# A0A8W4FMA6 LRRCT domain-containing protein, Sus scrofa

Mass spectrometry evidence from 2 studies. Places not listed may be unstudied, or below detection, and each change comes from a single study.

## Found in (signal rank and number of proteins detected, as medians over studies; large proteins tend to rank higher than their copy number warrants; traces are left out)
lung: #340 of 920 (1 study)

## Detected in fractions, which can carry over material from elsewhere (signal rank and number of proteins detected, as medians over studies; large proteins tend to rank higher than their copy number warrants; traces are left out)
blood plasma, depleted of abundant proteins: #310 of 1100 (1 study)

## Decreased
blood plasma of female Yorkshire pigs depleted of abundant proteins, 36 h into the experiment; abdominal sepsis with early APRV vs sham laparotomy: 1.6-fold (n=4)